== Cullin-4 (CUL4), Arabidopsis thaliana ==

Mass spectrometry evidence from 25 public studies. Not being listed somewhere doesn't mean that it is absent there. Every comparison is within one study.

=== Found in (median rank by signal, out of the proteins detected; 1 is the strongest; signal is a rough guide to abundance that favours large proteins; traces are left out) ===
leaf | rank 1300 of 2900 (2 studies, 1200 to 1400)
seed | rank 2500 of 7800 (1 study)
mature pollen | rank 2000 of 3700 (1 study)
leaf epidermis | rank 2100 of 3700 (1 study)
leaf epidermis (Arabidopsis thaliana with Fusarium graminearum) | rank 2100 of 3600 (1 study)
seedling | rank 2600 of 4900 (7 studies, 1800 to 3800)
root | rank 3100 of 6200 (4 studies, 2600 to 3700)
shoot | rank 2900 of 5200 (2 studies, 1800 to 3900)
whole plant | rank 2800 of 4800 (4 studies, 2600 to 5500)

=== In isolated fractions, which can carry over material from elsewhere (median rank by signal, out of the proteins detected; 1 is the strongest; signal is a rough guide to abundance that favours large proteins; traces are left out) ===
seed, polysomes | rank 1500 of 6400 (1 study)

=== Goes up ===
whole seedlings of Arabidopsis thaliana Col-0 grown 3 days in the dark; 72 h white light vs 0 h (etiolated): 2.3-fold (n=3)
whole seedlings of Arabidopsis thaliana Col-0 grown 3 days in the dark; 96 h white light vs 0 h (etiolated): 2.2-fold (n=3)
Arabidopsis thaliana plants; carbon starvation vs control with carbon, in atg8 nine-gene mutant: 2.3-fold (n=4)

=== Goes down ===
Arabidopsis thaliana Col-0 plants; carbon starvation vs control with carbon: 1.7-fold (n=4)

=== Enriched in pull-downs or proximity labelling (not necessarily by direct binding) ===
transgenic Arabidopsis thaliana seedlings expressing TurboID fusions, grown 16 days on 14N or 15N medium; BIN2-YFP-TurboID vs YFP-YFP-TurboID proximity labeling: 8.1-fold (n=2)
streptavidin pull-downs from 10-day-old Arabidopsis thaliana seedlings; ACINUSΔRSB-TurboID vs TurboID-YFP control: 2.7-fold (n=3)
click-enriched newly synthesized proteins from Arabidopsis thaliana seedlings; AHA-labelled click enrichment vs no-AHA control: 3.3-fold (n=4)
GFP-trap pull-downs from nuclei of Arabidopsis thaliana shoot tissue; CHR4 pull-down vs YFP alone: 3.4-fold (n=3)